Title: Tshz1 (Teashirt homolog 1) in Mus musculus

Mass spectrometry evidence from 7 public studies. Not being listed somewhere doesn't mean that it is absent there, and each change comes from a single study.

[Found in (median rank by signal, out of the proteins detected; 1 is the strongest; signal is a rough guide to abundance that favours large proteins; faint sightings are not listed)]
• cortical GFP-negative cells; rank 1800 of 4700 (1 study)
• subcutaneous white adipose tissue; rank 2900 of 6100 (1 study)
• gonadal adipose tissue; rank 3400 of 6400 (1 study)
• hematopoietic progenitor cells; rank 4000 of 6600 (1 study)
• ovary; rank 4600 of 7900 (1 study)
• MIN6 cells; rank 5400 of 8300 (1 study)

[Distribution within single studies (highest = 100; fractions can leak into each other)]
• brain 100, subcutaneous white adipose tissue 81, lung 74, gonadal adipose tissue 44, down to bone marrow 9

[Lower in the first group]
• 4 weeks vs 1 week of age — spleen of C57BL/6J mice — 1.6-fold (n=10)

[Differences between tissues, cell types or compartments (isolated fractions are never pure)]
• GFP-positive interneurons vs GFP-negative cells, both sham — Mus musculus — 3.2-fold higher (n=6)

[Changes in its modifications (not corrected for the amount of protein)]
• S489 phosphorylation (Q5DTH5): JAK2 V617F vs wild-type JAK2, both untreated — mouse Ba/F3 pro-B cells expressing JAK2 — 2.9-fold lower (n=4)